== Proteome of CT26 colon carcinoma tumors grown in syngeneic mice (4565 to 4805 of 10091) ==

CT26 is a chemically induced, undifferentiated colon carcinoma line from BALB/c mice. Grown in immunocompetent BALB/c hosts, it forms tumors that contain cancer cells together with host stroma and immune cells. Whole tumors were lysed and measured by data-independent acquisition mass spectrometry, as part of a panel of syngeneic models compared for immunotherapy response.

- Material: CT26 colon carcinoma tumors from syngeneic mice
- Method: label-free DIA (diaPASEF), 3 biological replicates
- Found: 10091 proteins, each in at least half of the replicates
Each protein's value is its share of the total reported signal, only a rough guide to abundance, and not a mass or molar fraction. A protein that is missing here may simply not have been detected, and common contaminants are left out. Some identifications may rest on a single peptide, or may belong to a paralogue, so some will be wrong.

rank	symbol	protein	share (ppm)	found_in
4565	Srp19	Signal recognition particle 19 kDa protein	18	3/3
4566	Dcaf10	DDB1- and CUL4-associated factor 10	18	3/3
4567	Phf14	PHD finger protein 14	18	3/3
4568	Vps53	Vacuolar protein sorting-associated protein 53 homolog	18	3/3
4569	Gcc1	GRIP and coiled-coil domain-containing protein 1	18	3/3
4570	Cand2	Cullin-associated NEDD8-dissociated protein 2	18	3/3
4571	Necap1	Adaptin ear-binding coat-associated protein 1	18	3/3
4572	Gzmd	Granzyme D	18	3/3
4573	Pus7	Pseudouridylate synthase 7 homolog	18	3/3
4574	Gins3	DNA replication complex GINS protein PSF3	18	3/3
4575	Clasp1	CLIP-associating protein 1	18	3/3
4576	Mrps14	Small ribosomal subunit protein uS14m	18	3/3
4577	Znf592	Zinc finger protein 592	18	3/3
4578	Hhat	Protein-cysteine N-palmitoyltransferase HHAT	18	3/3
4579	Tbc1d13	TBC1 domain family member 13	18	3/3
4580	Rmnd5a	E3 ubiquitin-protein ligase RMND5A	18	3/3
4581	Rhoq	Rho-related GTP-binding protein RhoQ	18	3/3
4582	Tnfaip2	Tumor necrosis factor alpha-induced protein 2	18	3/3
4583	Mcee	Methylmalonyl-CoA epimerase, mitochondrial	18	3/3
4584	Myh7b	Myosin-7B	18	3/3
4585	Col8a1	Collagen alpha-1(VIII) chain	18	3/3
4586	Cox7a1	Cytochrome c oxidase subunit 7A1, mitochondrial	18	3/3
4587	Naa30	N-alpha-acetyltransferase 30	18	3/3
4588	Hbs1l	HBS1-like protein	18	3/3
4589	Zfyve27	Protrudin	18	3/3
4590	Taco1	Translational activator of cytochrome c oxidase 1	18	3/3
4591	Gfpt2	Glutamine--fructose-6-phosphate aminotransferase [isomerizing] 2	18	3/3
4592	Zzef1	Zinc finger ZZ-type and EF-hand domain-containing protein 1	18	3/3
4593	Zcchc24	Zinc finger CCHC domain-containing protein 24	18	3/3
4594	Arhgef10	Rho guanine nucleotide exchange factor 10	18	3/3
4595	Trappc6b	Trafficking protein particle complex subunit 6B	18	3/3
4596	Trim24	Transcription intermediary factor 1-alpha	18	3/3
4597	Gosr1	Golgi SNAP receptor complex member 1	18	3/3
4598	Oxnad1	Oxidoreductase NAD-binding domain-containing protein 1	18	3/3
4599	Arfgef1	Brefeldin A-inhibited guanine nucleotide-exchange protein 1	18	3/3
4600	Mrps18c	Small ribosomal subunit protein bS18m	18	3/3
4601	Orc5	Origin recognition complex subunit 5	18	3/3
4602	Naaa	N-acylethanolamine-hydrolyzing acid amidase	18	3/3
4603	Calcoco1	Calcium-binding and coiled-coil domain-containing protein 1	18	3/3
4604	Taf12	Transcription initiation factor TFIID subunit 12	18	3/3
4605	Alkbh5	RNA demethylase ALKBH5	18	3/3
4606	Tsc22d4	TSC22 domain family protein 4	18	3/3
4607	Nudt8	Mitochondrial coenzyme A diphosphatase NUDT8	18	3/3
4608	Gtf2h4	General transcription factor IIH subunit 4	18	3/3
4609	Brd3	Bromodomain-containing protein 3	18	3/3
4610	LRWD1	Leucine-rich repeat and WD repeat-containing protein 1	18	3/3
4611	Haus5	HAUS augmin-like complex subunit 5	18	3/3
4612	Rufy2	RUN and FYVE domain-containing protein 2	18	3/3
4613	Nub1	NEDD8 ultimate buster 1	18	3/3
4614	Champ1	Chromosome alignment-maintaining phosphoprotein 1	18	3/3
4615	Hip1r	Huntingtin-interacting protein 1-related protein	18	3/3
4616	Tpx2	Targeting protein for Xklp2	18	3/3
4617	Plxnb3	Plexin-B3	17	3/3
4618	Serpind1	Heparin cofactor 2	17	3/3
4619	Ahcyl1	S-adenosylhomocysteine hydrolase-like protein 1	17	3/3
4620	Ears2	Nondiscriminating glutamyl-tRNA synthetase EARS2, mitochondrial	17	3/3
4621	Tmem131	Transmembrane protein 131	17	3/3
4622	Snf8	Vacuolar-sorting protein SNF8	17	3/3
4623	Ckap2	Cytoskeleton-associated protein 2	17	3/3
4624	Btrc	F-box/WD repeat-containing protein 1A	17	3/3
4625	Tk1	Thymidine kinase, cytosolic	17	3/3
4626	Nrp1	Neuropilin-1	17	3/3
4627	Arhgef17	Rho guanine nucleotide exchange factor 17	17	3/3
4628	Hikeshi	Protein Hikeshi	17	3/3
4629	Abcc3	ATP-binding cassette sub-family C member 3	17	3/3
4630	Atp11c	Phospholipid-transporting ATPase 11C	17	3/3
4631	Synpo	Synaptopodin	17	3/3
4632	Acox1	Peroxisomal acyl-coenzyme A oxidase 1	17	3/3
4633	Gins1	DNA replication complex GINS protein PSF1	17	3/3
4634	Fbxw8	F-box/WD repeat-containing protein 8	17	3/3
4635	Csad	Cysteine sulfinic acid decarboxylase	17	3/3
4636	Inpp1	Inositol polyphosphate 1-phosphatase	17	3/3
4637	Znf865	Zinc finger protein 865	17	3/3
4638	Tmem19	Transmembrane protein 19	17	3/3
4639	Lonp2	Lon protease homolog 2, peroxisomal	17	3/3
4640	Cetn2	Centrin-2	17	3/3
4641	Meak7	MTOR-associated protein MEAK7	17	3/3
4642	Napsa	Napsin-A	17	3/3
4643	Chkb	Choline/ethanolamine kinase	17	3/3
4644	Spin1	Spindlin-1	17	3/3
4645	Nsd2	Histone-lysine N-methyltransferase NSD2	17	3/3
4646	Taf6	Transcription initiation factor TFIID subunit 6	17	3/3
4647	Rab27a	Ras-related protein Rab-27A	17	3/3
4648	Vrk2	Serine/threonine-protein kinase VRK2	17	3/3
4649	H1-1	Histone H1.1	17	3/3
4650	Capn5	Calpain-5	17	3/3
4651	Nxn	Nucleoredoxin	17	3/3
4652	Stk38	Serine/threonine-protein kinase 38	17	3/3
4653	Cep63	Centrosomal protein of 63 kDa	17	3/3
4654	Itfg2	KICSTOR complex protein ITFG2	17	3/3
4655	Gja1	Gap junction alpha-1 protein	17	3/3
4656	Efemp1	EGF-containing fibulin-like extracellular matrix protein 1	17	3/3
4657	Pet117	Protein PET117 homolog, mitochondrial	17	3/3
4658	Med23	Mediator of RNA polymerase II transcription subunit 23	17	3/3
4659	Zng1	Zinc-regulated GTPase metalloprotein activator 1	17	3/3
4660	Trmt1l	tRNA (guanine(27)-N(2))-dimethyltransferase	17	3/3
4661	Tut7	Terminal uridylyltransferase 7	17	3/3
4662	Ccdc86	Coiled-coil domain-containing protein 86	17	3/3
4663	Rrm2b	Ribonucleoside-diphosphate reductase subunit M2 B	17	3/3
4664	Pcdh18	Protocadherin 18	17	3/3
4665	Tnfrsf12a	Tumor necrosis factor receptor superfamily member 12A	17	3/3
4666	Psme4	Proteasome activator complex subunit 4	17	3/3
4667	Btd	Biotinidase	17	3/3
4668	Tbc1d8b	TBC1 domain family member 8B	17	3/3
4669	Traf2	TNF receptor-associated factor 2	17	3/3
4670	Ctdspl	CTD small phosphatase-like protein	17	3/3
4671	Gins4	DNA replication complex GINS protein SLD5	17	3/3
4672	Manbal	Protein MANBAL	17	3/3
4673	Dtnbp1	Dysbindin	17	3/3
4674	Coq3	Ubiquinone biosynthesis O-methyltransferase, mitochondrial	17	3/3
4675	Slc30a6	Zinc transporter 6	17	3/3
4676	Pip5k1a	Phosphatidylinositol 4-phosphate 5-kinase type-1 alpha	17	3/3
4677	Mbd3	Methyl-CpG-binding domain protein 3	17	3/3
4678	CEFIP	Cardiac-enriched FHL2-interacting protein	17	3/3
4679	Gins2	DNA replication complex GINS protein PSF2	17	3/3
4680	Chst14	Carbohydrate sulfotransferase 14	17	3/3
4681	Aasdhppt	L-aminoadipate-semialdehyde dehydrogenase-phosphopantetheinyl transferase	17	3/3
4682	Pggt1b	Geranylgeranyl transferase type-1 subunit beta	17	3/3
4683	Tarbp2	RISC-loading complex subunit TARBP2	17	3/3
4684	Tgfbr1	TGF-beta receptor type-1	17	3/3
4685	Specc1l	Cytospin-A	17	3/3
4686	Mlf2	Myeloid leukemia factor 2	17	3/3
4687	Zdhhc20	Palmitoyltransferase ZDHHC20	17	3/3
4688	Serpina3g	Serine protease inhibitor A3G	17	3/3
4689	Prg2	Bone marrow proteoglycan	17	3/3
4690	Clk4	Dual specificity protein kinase CLK4	17	3/3
4691	Srxn1	Sulfiredoxin-1	17	3/3
4692	Hint2	Adenosine 5'-monophosphoramidase HINT2	17	3/3
4693	Fbxo7	F-box only protein 7	17	3/3
4694	Zftraf1	Zinc finger TRAF-type-containing protein 1	17	3/3
4695	Get4	Golgi to ER traffic protein 4 homolog	17	3/3
4696	Pomgnt1	Protein O-linked-mannose beta-1,2-N-acetylglucosaminyltransferase 1	17	3/3
4697	Nfat5	Nuclear factor of activated T-cells 5	17	3/3
4698	Zc3h13	Zinc finger CCCH domain-containing protein 13	17	3/3
4699	Tp53bp1	TP53-binding protein 1	17	3/3
4700	Dcaf1	DDB1- and CUL4-associated factor 1	17	3/3
4701	Procr	Endothelial protein C receptor	17	3/3
4702	Cog1	Conserved oligomeric Golgi complex subunit 1	17	3/3
4703	Eif4a2	Eukaryotic initiation factor 4A-II	17	3/3
4704	Gsta4	Glutathione S-transferase A4	17	3/3
4705	Dmac2	Distal membrane-arm assembly complex protein 2	17	3/3
4706	Pdpk1	3-phosphoinositide-dependent protein kinase 1	17	3/3
4707	Vps41	Vacuolar protein sorting-associated protein 41 homolog	17	3/3
4708	Arhgap45	Rho GTPase-activating protein 45	17	3/3
4709	Gadd45gip1	Large ribosomal subunit protein mL64	17	3/3
4710	Hmbs	Porphobilinogen deaminase	17	3/3
4711	Klra2	Killer cell lectin-like receptor 2	17	3/3
4712	Fam3a	Protein FAM3A	17	3/3
4713	Shcbp1	SHC SH2 domain-binding protein 1	17	3/3
4714	Sfxn5	Sideroflexin-5	17	3/3
4715	Myd88	Myeloid differentiation primary response protein MyD88	17	3/3
4716	Tor4a	Torsin-4A	17	3/3
4717	Rgs19	Regulator of G-protein signaling 19	17	3/3
4718	Larp4b	La-related protein 4B	17	3/3
4719	Phf2	Lysine-specific demethylase PHF2	17	3/3
4720	Tbc1d10a	TBC1 domain family member 10A	17	3/3
4721	Utp11	Probable U3 small nucleolar RNA-associated protein 11	17	3/3
4722	Pten	Phosphatidylinositol 3,4,5-trisphosphate 3-phosphatase and dual-specificity protein phosphatase PTEN	17	3/3
4723	Sap130	Histone deacetylase complex subunit SAP130	17	3/3
4724	Zfp36l2	mRNA decay activator protein ZFP36L2	17	3/3
4725	Pstpip1	Proline-serine-threonine phosphatase-interacting protein 1	17	3/3
4726	Pptc7	Protein phosphatase PTC7 homolog	16	3/3
4727	Prxl2a	Peroxiredoxin-like 2A	16	3/3
4728	Mettl9	Protein-L-histidine N-pros-methyltransferase	16	3/3
4729	Smg5	Nonsense-mediated mRNA decay factor SMG5	16	3/3
4730	Ciao3	Cytosolic iron-sulfur assembly component 3	16	3/3
4731	Folr2	Folate receptor beta	16	3/3
4732	Nherf2	Na(+)/H(+) exchange regulatory cofactor NHE-RF2	16	3/3
4733	Acy3	N-acyl-aromatic-L-amino acid amidohydrolase (carboxylate-forming)	16	3/3
4734	Mylk	Myosin light chain kinase, smooth muscle	16	3/3
4735	Gnl3l	Guanine nucleotide-binding protein-like 3-like protein	16	3/3
4736	Cdkn1a	Cyclin-dependent kinase inhibitor 1	16	3/3
4737	Mcrip1	Mapk-regulated corepressor-interacting protein 1	16	3/3
4738	Nacc1	Nucleus accumbens-associated protein 1	16	3/3
4739	Mical1	[F-actin]-monooxygenase MICAL1	16	3/3
4740	Mrm3	rRNA methyltransferase 3, mitochondrial	16	3/3
4741	Gfod1	Glucose-fructose oxidoreductase domain-containing protein 1	16	3/3
4742	Dvl2	Segment polarity protein dishevelled homolog DVL-2	16	3/3
4743	Vps50	Syndetin	16	3/3
4744	Pycard	Apoptosis-associated speck-like protein containing a CARD	16	3/3
4745	Atp2b2	Plasma membrane calcium-transporting ATPase 2	16	3/3
4746	Tmc4	Voltage-gated chloride channel TMC4	16	3/3
4747	Ddx28	Probable ATP-dependent RNA helicase DDX28	16	3/3
4748	Sdad1	Protein SDA1 homolog	16	3/3
4749	Tdrkh	Tudor and KH domain-containing protein	16	3/3
4750	Rdh14	Retinol dehydrogenase 14	16	3/3
4751	Mphosph6	M-phase phosphoprotein 6	16	3/3
4752	Gpsm1	G-protein-signaling modulator 1	16	3/3
4753	Gtf3c2	General transcription factor 3C polypeptide 2	16	3/3
4754	Basp1	Brain acid soluble protein 1	16	3/3
4755	Ccnd1	G1/S-specific cyclin-D1	16	3/3
4756	Eml4	Echinoderm microtubule-associated protein-like 4	16	3/3
4757	Pacc1	Proton-activated chloride channel	16	3/3
4758	Kif23	Kinesin-like protein KIF23	16	3/3
4759	Cdh5	Cadherin-5	16	3/3
4760	Abt1	Activator of basal transcription 1	16	3/3
4761	Elmod2	ELMO domain-containing protein 2	16	3/3
4762	Arhgef12	Rho guanine nucleotide exchange factor 12	16	3/3
4763	Commd1	COMM domain-containing protein 1	16	3/3
4764	Spin4	Spindlin-4	16	3/3
4765	Timeless	Protein timeless homolog	16	3/3
4766	Ngly1	Peptide-N(4)-(N-acetyl-beta-glucosaminyl)asparagine amidase	16	3/3
4767	Atxn3	Ataxin-3	16	3/3
4768	Bud31	Protein BUD31 homolog	16	3/3
4769	Parg	Poly(ADP-ribose) glycohydrolase	16	3/3
4770	Ube2a	Ubiquitin-conjugating enzyme E2 A	16	3/3
4771	Ccdc186	Coiled-coil domain-containing protein 186	16	3/3
4772	Yeats4	YEATS domain-containing protein 4	16	3/3
4773	Wdr83	WD repeat domain-containing protein 83	16	3/3
4774	Antkmt	Adenine nucleotide translocase lysine N-methyltransferase	16	3/3
4775	Ythdf1	YTH domain-containing family protein 1	16	3/3
4776	Kif15	Kinesin-like protein KIF15	16	3/3
4777	Rsl24d1	Probable ribosome biogenesis protein RLP24	16	3/3
4778	Med12l	Mediator of RNA polymerase II transcription subunit 12-like protein	16	2/3
4779	Otud6a	OTU domain-containing protein 6A	16	3/3
4780	Tut1	Speckle targeted PIP5K1A-regulated poly(A) polymerase	16	3/3
4781	Kif22	Kinesin-like protein KIF22	16	3/3
4782	Psmd10	26S proteasome non-ATPase regulatory subunit 10	16	3/3
4783	Tvp23b	Golgi apparatus membrane protein TVP23 homolog B	16	3/3
4784	C1galt1	Glycoprotein-N-acetylgalactosamine 3-beta-galactosyltransferase 1	16	3/3
4785	Arl6	ADP-ribosylation factor-like protein 6	16	3/3
4786	Fxn	Frataxin, mitochondrial	16	3/3
4787	Tcof1	Treacle protein	16	3/3
4788	Clasp2	CLIP-associating protein 2	16	3/3
4789	Sp3	Transcription factor Sp3	16	3/3
4790	Ankrd46	Ankyrin repeat domain-containing protein 46	16	3/3
4791	Itch	E3 ubiquitin-protein ligase Itchy	16	3/3
4792	Hdac3	Histone deacetylase 3	16	3/3
4793	Ube2q2	Ubiquitin-conjugating enzyme E2 Q2	16	3/3
4794	Uqcc1	Ubiquinol-cytochrome c reductase complex assembly factor 1	16	3/3
4795	Wbp4	WW domain-binding protein 4	16	3/3
4796	Zc3h18	Zinc finger CCCH domain-containing protein 18	16	3/3
4797	Cactin	Splicing factor Cactin	16	3/3
4798	Tab1	TGF-beta-activated kinase 1 and MAP3K7-binding protein 1	16	3/3
4799	Farp1	FERM, ARHGEF and pleckstrin domain-containing protein 1	16	3/3
4800	Tpsab1	Tryptase	16	3/3
4801	Daglb	Diacylglycerol lipase-beta	16	3/3
4802	Fbln1	Fibulin-1	16	3/3
4803	Heatr5b	HEAT repeat-containing protein 5B	16	3/3
4804	Creg1	Protein CREG1	16	3/3
4805	Slc37a2	Glucose-6-phosphate exchanger SLC37A2	16	3/3